== RDM3 (Protein RNA-directed DNA methylation 3), Arabidopsis thaliana [F4JW79] ==

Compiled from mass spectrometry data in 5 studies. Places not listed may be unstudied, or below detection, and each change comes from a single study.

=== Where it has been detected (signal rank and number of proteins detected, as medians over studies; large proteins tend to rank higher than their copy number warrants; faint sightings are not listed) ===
- embryo	rank 1200 of 1900 (1 study)
- seedling	rank 2900 of 5800 (1 study)

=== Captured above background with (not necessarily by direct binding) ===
- streptavidin pull-downs from biotin-treated 7-day-old Arabidopsis thaliana seedlings; GBPL3-TurboID-3HA pull-down vs wild-type control pull-down: quantified only in GBPL3 bait (n=2)
- biotin-labelled streptavidin pull-downs from transgenic Arabidopsis thaliana seedlings expressing nuclear TurboID-YFP; histone H2B-TurboID pull-down vs nuclear TurboID-YFP control: 3.2× (n=3)
- GFP-trap pull-downs from nuclei of Arabidopsis thaliana shoot tissue; CHR4 pull-down vs YFP alone: 2.7× (n=3)